Title: ARID4B – AT-rich interaction domain 4B, Chlorocebus sabaeus

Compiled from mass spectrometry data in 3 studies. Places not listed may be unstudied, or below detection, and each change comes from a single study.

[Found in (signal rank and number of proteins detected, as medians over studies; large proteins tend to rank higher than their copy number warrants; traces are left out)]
• Vero E6 cells (Chlorocebus sabaeus with Severe acute respiratory syndrome coronavirus 2) | #2900 of 5200 (2 studies, 2400 to 3300)
• Vero E6 cells | #3100 of 6100 (1 study)
• COS-7 cells | #5200 of 7900 (1 study)